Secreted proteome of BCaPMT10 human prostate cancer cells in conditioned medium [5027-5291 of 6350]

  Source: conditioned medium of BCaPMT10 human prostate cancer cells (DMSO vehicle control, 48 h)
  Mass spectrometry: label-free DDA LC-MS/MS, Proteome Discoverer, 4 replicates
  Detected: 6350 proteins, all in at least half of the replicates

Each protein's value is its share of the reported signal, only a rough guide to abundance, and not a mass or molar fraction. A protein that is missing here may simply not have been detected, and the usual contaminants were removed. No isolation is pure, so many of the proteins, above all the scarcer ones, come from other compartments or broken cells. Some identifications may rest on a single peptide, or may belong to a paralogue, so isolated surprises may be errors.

| symbol | accession | abundance (ppm) | seen in | annotated in |
| --- | --- | --- | --- | --- |
| ESF1 | Q9H501 | 2.3 | 4/4 | nucleus and nucleolus |
| MRPL10 | Q7Z7H8 | 2.3 | 4/4 | mitochondrion |
| SH3PXD2B | A1X283 | 2.3 | 4/4 | cytoplasm and cell projection |
| CYBB | P04839 | 2.3 | 4/4 | cell membrane |
| AP3S1 | Q92572 | 2.3 | 4/4 | Golgi and cytoplasmic vesicle membrane |
| TRIM31 | Q9BZY9 | 2.3 | 4/4 | cytoplasm and mitochondrion |
| ARHGAP35 | Q9NRY4 | 2.3 | 4/4 | cytoplasm and cytoskeleton |
| MAK16 | Q9BXY0 | 2.3 | 4/4 | nucleus and nucleolus |
| USP36 | Q9P275 | 2.3 | 4/4 | nucleus and nucleolus |
| SCEL | O95171 | 2.3 | 4/4 | cytoplasm and membrane |
| VAV2 | P52735 | 2.2 | 4/4 |  |
| CMYA5 | Q8N3K9 | 2.2 | 4/4 | nucleus and sarcoplasmic reticulum |
| PNRC1 | Q12796 | 2.2 | 3/4 | nucleus |
| NUDT8 | Q8WV74 | 2.2 | 2/4 | mitochondrion |
| WWC1 | Q8IX03 | 2.2 | 4/4 | cytoplasm and perinuclear region |
| BIRC6 | Q9NR09 | 2.2 | 4/4 | Golgi and endosome |
| SLITRK5 | O94991 | 2.2 | 4/4 | membrane |
| PRKD2 | Q9BZL6 | 2.2 | 4/4 | cytoplasm and cell membrane |
| ARHGAP23 | Q9P227 | 2.2 | 3/4 |  |
| CSNK1D | P48730 | 2.2 | 3/4 | cytoplasm and nucleus |
| NT5DC3 | Q86UY8 | 2.2 | 2/4 |  |
| ZNF462 | Q96JM2 | 2.2 | 3/4 | nucleus |
| DCAF7 | P61962 | 2.2 | 3/4 | cytoplasm and nucleus |
| TEX264 | Q9Y6I9 | 2.2 | 4/4 | endoplasmic reticulum and cytoplasmic vesicle |
| KDSR | Q06136 | 2.2 | 4/4 | endoplasmic reticulum |
| ENOX1 | Q8TC92 | 2.2 | 4/4 | cell membrane and secreted |
| ZNF808 | Q8N4W9 | 2.2 | 4/4 | nucleus |
| RAB3GAP1 | Q15042 | 2.2 | 4/4 | cytoplasm and endoplasmic reticulum |
| IFT74 | Q96LB3 | 2.2 | 2/4 | cell projection and cilium |
| PEX3 | P56589 | 2.2 | 4/4 | peroxisome |
| GON4L | Q3T8J9 | 2.2 | 4/4 | nucleus |
| TMPRSS13 | Q9BYE2 | 2.2 | 3/4 | cell membrane and secreted |
| ABCG8 | Q9H221 | 2.2 | 2/4 | cell membrane and apical cell membrane |
| METTL1 | Q9UBP6 | 2.2 | 4/4 | nucleus |
| POLR2I | P36954 | 2.2 | 4/4 | nucleus and nucleolus |
| ANXA8 | P13928 | 2.2 | 4/4 |  |
| OR5AU1 | Q8NGC0 | 2.2 | 3/4 | cell membrane |
| FMR1 | Q06787 | 2.2 | 4/4 | cytoplasm and cytoplasmic ribonucleoprotein granule |
| BRWD3 | Q6RI45 | 2.2 | 4/4 |  |
| GLRA2 | P23416 | 2.2 | 3/4 | postsynaptic cell membrane and synapse |
| MEST | Q5EB52 | 2.2 | 4/4 | endoplasmic reticulum |
| NDUFS5 | O43920 | 2.2 | 4/4 | mitochondrion |
| TOR4A | Q9NXH8 | 2.2 | 4/4 | membrane |
| PAK1IP1 | Q9NWT1 | 2.2 | 2/4 | nucleus and nucleolus |
| CTDSPL | O15194 | 2.2 | 4/4 | nucleus |
| TENT5C | Q5VWP2 | 2.2 | 4/4 | nucleus and cytoplasm |
| PAK4 | O96013 | 2.2 | 4/4 | cytoplasm |
| ITGB5 | P18084 | 2.2 | 3/4 | cell membrane |
| WASHC2A | Q641Q2 | 2.2 | 4/4 | early endosome membrane and cell membrane |
| CNOT7 | Q9UIV1 | 2.2 | 4/4 | nucleus and cytoplasm |
| KLHL25 | Q9H0H3 | 2.2 | 4/4 |  |
| HS6ST1 | O60243 | 2.2 | 3/4 | membrane |
| ZNF578 | Q96N58 | 2.2 | 4/4 | nucleus |
| TRPM3 | Q9HCF6 | 2.2 | 4/4 | cell membrane |
| POM121 | Q96HA1 | 2.2 | 2/4 | nucleus and nuclear pore complex |
| POM121C | A8CG34 | 2.2 | 2/4 | nucleus and nuclear pore complex |
| ZNF384 | Q8TF68 | 2.2 | 4/4 | nucleus |
| YIPF7 | Q8N8F6 | 2.2 | 4/4 | endoplasmic reticulum and Golgi |
| CDK5RAP1 | Q96SZ6 | 2.2 | 3/4 | mitochondrion |
| CSAD | Q9Y600 | 2.2 | 4/4 |  |
| PROZ | P22891 | 2.2 | 4/4 | secreted |
| EIF2B5 | Q13144 | 2.2 | 3/4 | cytoplasm and cytosol |
| B4GALNT3 | Q6L9W6 | 2.1 | 2/4 | Golgi |
| CWC22 | Q9HCG8 | 2.1 | 2/4 | nucleus |
| TBC1D24 | Q9ULP9 | 2.1 | 4/4 | cell membrane and cytoplasm |
| STEEP1 | Q9H5V9 | 2.1 | 4/4 | cytoplasm and endoplasmic reticulum |
| GRIA2 | P42262 | 2.1 | 4/4 | cell membrane and postsynaptic cell membrane |
| NEDD4L | Q96PU5 | 2.1 | 4/4 | cytoplasm and Golgi |
| CIDEB | Q9UHD4 | 2.1 | 2/4 | lipid droplet and endoplasmic reticulum |
| GOLT1B | Q9Y3E0 | 2.1 | 4/4 | Golgi |
| NSA2 | O95478 | 2.1 | 4/4 | nucleus and nucleolus |
| PLPP2 | O43688 | 2.1 | 3/4 | membrane and cell membrane |
| SLC27A4 | Q6P1M0 | 2.1 | 3/4 | endoplasmic reticulum |
| ANKRD31 | Q8N7Z5 | 2.1 | 4/4 | nucleus and chromosome |
| MRPS12 | O15235 | 2.1 | 3/4 | mitochondrion |
| CBY3 | A6NI87 | 2.1 | 4/4 | cell projection and cilium |
| PABPC4L | P0CB38 | 2.1 | 3/4 |  |
| SERPINB8 | P50452 | 2.1 | 3/4 | cytoplasm |
| CD48 | P09326 | 2.1 | 4/4 | cell membrane and membrane raft |
| DOHH | Q9BU89 | 2.1 | 4/4 |  |
| C2CD2L | O14523 | 2.1 | 4/4 | endoplasmic reticulum and cell membrane |
| CDC34 | P49427 | 2.1 | 4/4 | cytoplasm and nucleus |
| WFS1 | O76024 | 2.1 | 3/4 | endoplasmic reticulum and cytoplasmic vesicle |
| AURKB | Q96GD4 | 2.1 | 4/4 | nucleus and chromosome |
| MRGBP | Q9NV56 | 2.1 | 4/4 | nucleus |
| TIMP3 | P35625 | 2.1 | 4/4 | secreted and extracellular space |
| BCKDHB | P21953 | 2.1 | 3/4 | mitochondrion |
| THYN1 | Q9P016 | 2.1 | 4/4 | nucleus |
| SCAF4 | O95104 | 2.1 | 4/4 | nucleus |
| TAP2 | Q03519 | 2.1 | 4/4 | endoplasmic reticulum |
| KHNYN | O15037 | 2.1 | 3/4 |  |
| ARMCX3 | Q9UH62 | 2.1 | 4/4 | mitochondrion and cytoplasm |
| RIPK1 | Q13546 | 2.1 | 4/4 | cytoplasm and cell membrane |
| RBKS | Q9H477 | 2.1 | 4/4 | cytoplasm and nucleus |
| UTP11 | Q9Y3A2 | 2.1 | 4/4 | nucleus and nucleolus |
| PELI1 | Q96FA3 | 2.1 | 4/4 | chromosome |
| ZRSR2 | Q15696 | 2.1 | 4/4 | nucleus |
| SLC29A2 | Q14542 | 2.1 | 4/4 | apical cell membrane and basolateral cell membrane |
| AP3M1 | Q9Y2T2 | 2 | 4/4 | Golgi and cytoplasmic vesicle membrane |
| ZMYM3 | Q14202 | 2 | 4/4 | nucleus |
| ZNF217 | O75362 | 2 | 4/4 | nucleus |
| NAP1L6P | A6NFF2 | 2 | 2/4 |  |
| GSDMD | P57764 | 2 | 3/4 | cytoplasm and cytosol |
| IBA57 | Q5T440 | 2 | 4/4 | mitochondrion |
| SLC12A5 | Q9H2X9 | 2 | 4/4 | cell membrane and cell projection |
| SCUBE3 | Q8IX30 | 2 | 4/4 | secreted and cell surface |
| HES4 | Q9HCC6 | 2 | 3/4 | nucleus |
| PDGFC | Q9NRA1 | 2 | 4/4 | cytoplasm and cytosol |
| TMEM232 | C9JQI7 | 2 | 3/4 | membrane |
| HCFC2 | Q9Y5Z7 | 2 | 3/4 | cytoplasm and nucleus |
| PIK3C2G | O75747 | 2 | 4/4 | membrane |
| PTRH1 | Q86Y79 | 2 | 4/4 |  |
| COG2 | Q14746 | 2 | 3/4 | Golgi |
| SLX9 | Q9NSI2 | 2 | 4/4 | nucleus and nucleolus |
| IRF2BPL | Q9H1B7 | 2 | 4/4 | nucleus |
| KIF26A | Q9ULI4 | 2 | 4/4 | cytoplasm and cytoskeleton |
| FADD | Q13158 | 2 | 4/4 | cytoplasm |
| SGTB | Q96EQ0 | 2 | 3/4 |  |
| KRBOX1 | C9JBD0 | 2 | 4/4 |  |
| ZNF583 | Q96ND8 | 2 | 4/4 | nucleus |
| EXOC6B | Q9Y2D4 | 2 | 4/4 |  |
| IGFBP1 | P08833 | 2 | 3/4 | secreted |
| KIF5C | O60282 | 2 | 2/4 | cytoplasm and cytoskeleton |
| IQCG | Q9H095 | 2 | 4/4 | cytoplasm and cell projection |
| SLC22A16 | Q86VW1 | 2 | 4/4 | cell membrane |
| DHRS4L1 | P0CG22 | 2 | 4/4 |  |
| PIEZO2 | Q9H5I5 | 2 | 4/4 | cell membrane |
| PIK3R4 | Q99570 | 2 | 4/4 | late endosome and cytoplasmic vesicle |
| CCDC33 | Q8N5R6 | 2 | 4/4 |  |
| SLC6A6 | P31641 | 2 | 4/4 | cell membrane |
| DIPK1C | Q0P6D2 | 2 | 4/4 | endoplasmic reticulum |
| POLG | P54098 | 2 | 3/4 | mitochondrion |
| MYH16 | Q9H6N6 | 2 | 4/4 |  |
| GATAD2B | Q8WXI9 | 2 | 3/4 | nucleus and chromosome |
| DNAJC1 | Q96KC8 | 2 | 4/4 | endoplasmic reticulum and nucleus |
| PTPRA | P18433 | 2 | 4/4 | cell membrane and cell junction |
| DTNB | O60941 | 2 | 3/4 | cytoplasm and postsynaptic density |
| UNC45B | Q8IWX7 | 2 | 4/4 | cytoplasm and myofibril |
| ZNG1B | Q8IUF1 | 2 | 4/4 | nucleus |
| WWC3 | Q9ULE0 | 2 | 4/4 | cytoplasm and cytosol |
| OPN1SW | P03999 | 2 | 4/4 | cell membrane and photoreceptor inner segment |
| METTL4 | Q8N3J2 | 2 | 4/4 | nucleus and cytoplasm |
| MAIP1 | Q8WWC4 | 2 | 4/4 | mitochondrion |
| SNCG | O76070 | 2 | 4/4 | cytoplasm and perinuclear region |
| MAP4K5 | Q9Y4K4 | 2 | 3/4 | cytoplasm |
| GTF2A1 | P52655 | 2 | 3/4 | nucleus |
| SCOC | Q9UIL1 | 2 | 4/4 | Golgi and cytoplasm |
| MRPS24 | Q96EL2 | 2 | 3/4 | mitochondrion |
| AFF4 | Q9UHB7 | 1.9 | 4/4 | nucleus and chromosome |
| UBE2S | Q16763 | 1.9 | 3/4 |  |
| CREBBP | Q92793 | 1.9 | 3/4 | cytoplasm and nucleus |
| GMEB2 | Q9UKD1 | 1.9 | 4/4 | nucleus and cytoplasm |
| EHMT2 | Q96KQ7 | 1.9 | 3/4 | nucleus and chromosome |
| MXRA7 | P84157 | 1.9 | 4/4 | membrane |
| ABCC10 | Q5T3U5 | 1.9 | 3/4 | cell membrane and basolateral cell membrane |
| DGKA | P23743 | 1.9 | 4/4 | cytoplasm and cytosol |
| SNX27 | Q96L92 | 1.9 | 4/4 | early endosome membrane and cytoplasm |
| RABGAP1L | B7ZAP0 | 1.9 | 3/4 |  |
| DCK | P27707 | 1.9 | 4/4 | nucleus |
| TSEN54 | Q7Z6J9 | 1.9 | 3/4 | nucleus and nucleolus |
| SIRT5 | Q9NXA8 | 1.9 | 4/4 | mitochondrion and cytoplasm |
| THOC5 | Q13769 | 1.9 | 3/4 | nucleus and cytoplasm |
| MSTO1 | Q9BUK6 | 1.9 | 2/4 | mitochondrion and cytoplasm |
| KCNU1 | A8MYU2 | 1.9 | 4/4 | cell membrane and cell projection |
| CASP8AP2 | Q9UKL3 | 1.9 | 3/4 | cytoplasm and nucleus |
| CDS2 | O95674 | 1.9 | 3/4 | endoplasmic reticulum |
| MRPS15 | P82914 | 1.9 | 4/4 | mitochondrion |
| C4A | P0C0L4 | 1.9 | 4/4 | secreted and synapse |
| NAA30 | Q147X3 | 1.9 | 4/4 | cytoplasm and nucleus |
| C16orf96 | A6NNT2 | 1.9 | 4/4 |  |
| TSPAN15 | O95858 | 1.9 | 4/4 | cell membrane and late endosome membrane |
| SEMA3E | O15041 | 1.9 | 3/4 | secreted |
| PALS1 | Q8N3R9 | 1.9 | 2/4 | Golgi and cell membrane |
| ORMDL3 | Q8N138 | 1.9 | 4/4 | endoplasmic reticulum |
| TIMM8A | O60220 | 1.9 | 3/4 | mitochondrion |
| PGBD5 | Q8N414 | 1.9 | 4/4 | nucleus |
| PKD2L1 | Q9P0L9 | 1.9 | 4/4 | cell projection and cilium membrane |
| CHRNA6 | Q15825 | 1.9 | 4/4 | synaptic cell membrane |
| ADD2 | P35612 | 1.9 | 3/4 | cytoplasm and cytoskeleton |
| BTBD16 | Q32M84 | 1.9 | 4/4 |  |
| POTEJ | P0CG39 | 1.9 | 3/4 |  |
| SMARCC1 | Q92922 | 1.9 | 3/4 | nucleus and cytoplasm |
| DVL3 | Q92997 | 1.9 | 4/4 | cytoplasm |
| SLC16A10 | Q8TF71 | 1.9 | 4/4 | cell membrane and basolateral cell membrane |
| ORMDL2 | Q53FV1 | 1.9 | 4/4 | endoplasmic reticulum |
| OR10C1 | Q96KK4 | 1.9 | 2/4 | cell membrane |
| ANKHD1 | Q8IWZ3 | 1.9 | 4/4 | cytoplasm |
| CAPZA2 | P47755 | 1.9 | 4/4 |  |
| ANK1 | P16157 | 1.8 | 4/4 | cytoplasm and cytoskeleton |
| GRK3 | P35626 | 1.8 | 2/4 | postsynapse and presynapse |
| YIPF6 | Q96EC8 | 1.8 | 4/4 | Golgi |
| PIGS | Q96S52 | 1.8 | 3/4 | endoplasmic reticulum |
| KIF21B | O75037 | 1.8 | 3/4 | cytoplasm and cytoskeleton |
| TTLL11 | Q8NHH1 | 1.8 | 3/4 | cytoplasm and cytoskeleton |
| ARMC10 | Q8N2F6 | 1.8 | 4/4 | endoplasmic reticulum and mitochondrion |
| COG8 | Q96MW5 | 1.8 | 2/4 | Golgi |
| SH2D1B | O14796 | 1.8 | 3/4 |  |
| FXR2 | P51116 | 1.8 | 4/4 | cytoplasm and cytoplasmic ribonucleoprotein granule |
| PLCB2 | Q00722 | 1.8 | 3/4 |  |
| OGT | O15294 | 1.8 | 4/4 | nucleus and cytoplasm |
| DNMBP | Q6XZF7 | 1.8 | 4/4 | cytoplasm and Golgi |
| IL1A | P01583 | 1.8 | 3/4 | nucleus and cytoplasm |
| FAM90A22 | A8MWA6 | 1.8 | 3/4 |  |
| FXN | Q16595 | 1.8 | 3/4 | mitochondrion and cytoplasm |
| POM121L2 | Q96KW2 | 1.8 | 4/4 |  |
| HEPHL1 | Q6MZM0 | 1.8 | 3/4 | membrane |
| QKI | Q96PU8 | 1.8 | 4/4 | nucleus and cytoplasm |
| EXOC6 | Q8TAG9 | 1.8 | 4/4 | cytoplasm and perinuclear region |
| MPC2 | O95563 | 1.8 | 3/4 | mitochondrion |
| TCEAL3 | Q969E4 | 1.8 | 4/4 | nucleus |
| COL2A1 | P02458 | 1.8 | 4/4 | secreted and extracellular space |
| PISD | Q9UG56 | 1.8 | 4/4 | mitochondrion and cytoplasm |
| CECR2 | Q9BXF3 | 1.8 | 3/4 | nucleus |
| DAD1 | P61803 | 1.8 | 3/4 | endoplasmic reticulum |
| VAMP2 | P63027 | 1.8 | 4/4 | cytoplasmic vesicle and secretory vesicle |
| SEZ6L2 | Q6UXD5 | 1.8 | 4/4 | cell membrane and endoplasmic reticulum |
| NDUFAF7 | Q7L592 | 1.8 | 4/4 | mitochondrion |
| CCDC12 | Q8WUD4 | 1.8 | 4/4 |  |
| FAM3D | Q96BQ1 | 1.8 | 4/4 | secreted |
| ZNF14 | P17017 | 1.8 | 4/4 | nucleus |
| HK3 | P52790 | 1.8 | 4/4 |  |
| SEC11B | P0C7V7 | 1.8 | 4/4 | membrane |
| ACE | P12821 | 1.8 | 4/4 | cell membrane and cytoplasm |
| FJX1 | Q86VR8 | 1.8 | 3/4 | secreted |
| DNAH8 | Q96JB1 | 1.8 | 4/4 | cytoplasm and cytoskeleton |
| TLE7 | A0A1W2PR48 | 1.8 | 4/4 |  |
| NCR3LG1 | Q68D85 | 1.8 | 4/4 | cell membrane |
| CNR1 | P21554 | 1.8 | 3/4 | cell membrane and membrane raft |
| DNPH1 | O43598 | 1.8 | 4/4 | cytoplasm and nucleus |
| MANBAL | Q9NQG1 | 1.8 | 4/4 | membrane |
| SNRK | Q9NRH2 | 1.8 | 2/4 | nucleus |
| PCDHA6 | Q9UN73 | 1.8 | 4/4 | cell membrane and secreted |
| OR1M1 | Q8NGA1 | 1.8 | 4/4 | cell membrane |
| ALDH5A1 | P51649 | 1.7 | 3/4 | mitochondrion |
| ZNF778 | Q96MU6 | 1.7 | 2/4 | nucleus |
| RPRD2 | Q5VT52 | 1.7 | 4/4 |  |
| XIRP2 | A4UGR9 | 1.7 | 3/4 | cell junction |
| AGO2 | Q9UKV8 | 1.7 | 4/4 | cytoplasm and p-body |
| STX18 | Q9P2W9 | 1.7 | 2/4 | endoplasmic reticulum and Golgi |
| PITPNA | Q00169 | 1.7 | 4/4 | cytoplasm and nucleus |
| SYNGR2 | O43760 | 1.7 | 3/4 | cytoplasmic vesicle membrane and cytoplasmic vesicle |
| TRAF7 | Q6Q0C0 | 1.7 | 2/4 | cytoplasmic vesicle and cytoplasm |
| PARVA | Q9NVD7 | 1.7 | 3/4 | cell junction and focal adhesion |
| NRXN3 | Q9Y4C0 | 1.7 | 2/4 | presynaptic cell membrane |
| IFITM1 | P13164 | 1.7 | 3/4 | cell membrane and lysosome |
| NDUFB6 | O95139 | 1.7 | 4/4 | mitochondrion |
| SMARCB1 | Q12824 | 1.7 | 4/4 | nucleus |
| CCDC122 | Q5T0U0 | 1.7 | 4/4 |  |
| NADSYN1 | Q6IA69 | 1.7 | 4/4 |  |
| KCTD12 | Q96CX2 | 1.7 | 3/4 | presynaptic cell membrane and postsynaptic cell membrane |
| FBXW8 | Q8N3Y1 | 1.7 | 4/4 | cytoplasm and perinuclear region |
| GMPR | P36959 | 1.7 | 4/4 |  |
| ARID1B | Q8NFD5 | 1.7 | 4/4 | nucleus |
| EXOC4 | Q96A65 | 1.7 | 4/4 | midbody and midbody ring |
| IPO11 | Q9UI26 | 1.7 | 3/4 | cytoplasm and nucleus |
| RNF126 | Q9BV68 | 1.7 | 3/4 | cytoplasm and nucleus |
| NSUN5 | Q96P11 | 1.7 | 4/4 | nucleus and nucleolus |
| PIK3CA | P42336 | 1.7 | 3/4 |  |
| ARHGAP26 | Q9UNA1 | 1.7 | 4/4 | endosome membrane and cytoplasm |
| RASGRF1 | Q13972 | 1.7 | 4/4 |  |
| ACTL9 | Q8TC94 | 1.7 | 4/4 | cytoplasmic vesicle and secretory vesicle |
| POMP | Q9Y244 | 1.7 | 3/4 | cytoplasm and cytosol |
| PPP4R1 | Q8TF05 | 1.7 | 4/4 |  |
| CYBA | P13498 | 1.7 | 3/4 | cell membrane |
| RNF113A | O15541 | 1.7 | 3/4 | nucleus |